## CD151 – CD151 molecule, Equus caballus

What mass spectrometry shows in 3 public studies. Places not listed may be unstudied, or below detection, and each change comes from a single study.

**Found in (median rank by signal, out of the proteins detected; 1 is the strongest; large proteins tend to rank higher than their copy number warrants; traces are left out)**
- superficial digital flexor tendon  no. 1100 of 4600 (1 study)
- deep digital flexor tendon  no. 1000 of 3900 (1 study)
- common digital extensor tendon  no. 1200 of 3800 (1 study)
- left ventricle  no. 1600 of 4500 (1 study)
- right ventricle  no. 1700 of 4600 (1 study)
- right atrium  no. 1900 of 4800 (1 study)
- left atrium  no. 1800 of 4500 (1 study)
- myofibroblasts  no. 2200 of 3200 (1 study)